Title: Mus musculus TPR and ankyrin repeat-containing protein 1 (Trank1) [Q8BV79]

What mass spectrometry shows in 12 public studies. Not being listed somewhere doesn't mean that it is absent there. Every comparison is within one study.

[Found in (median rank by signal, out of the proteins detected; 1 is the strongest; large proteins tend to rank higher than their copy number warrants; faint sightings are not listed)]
* cortical GFP-negative cells — #320 of 3900 (2 studies, 69 to 570)
* spermatocytes — #2300 of 7000 (1 study)
* γδT17 cells — #2600 of 6100 (1 study)
* spermatogonia — #3400 of 7300 (1 study)
* round spermatids — #3400 of 7000 (1 study)
* skeletal muscle — #2500 of 3800 (1 study)
* striatum — #4000 of 7800 (1 study)
* testis — #4800 of 8400 (3 studies, 3700 to 6500)
* lung fibroblasts — #4500 of 7100 (1 study)

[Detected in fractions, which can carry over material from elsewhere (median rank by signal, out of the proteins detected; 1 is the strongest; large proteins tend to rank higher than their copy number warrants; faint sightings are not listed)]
* blood plasma, extracellular vesicles — #390 of 1500 (1 study)

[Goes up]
* round spermatids vs late diplotene spermatocytes, in sorted male germ cells from mouse testis: 3.3-fold (n=3)

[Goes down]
* 450 mOsm/l medium vs 350 mOsm/l control, both at 37 °C, in quiescent primary lung fibroblasts from mice, grown to confluence in culture: 1.4-fold (n=2)
* 32 °C vs 37 °C, both in 350 mOsm/l medium, in quiescent primary lung fibroblasts from mice, grown to confluence in culture: 1.5-fold (n=2)

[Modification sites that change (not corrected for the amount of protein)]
* S735+S742 phosphorylation (Q8BV79): TrkC D240A;D242A knock-in vs wild type, in cortex of 4-6 week-old mice: 1.3-fold higher (n=4)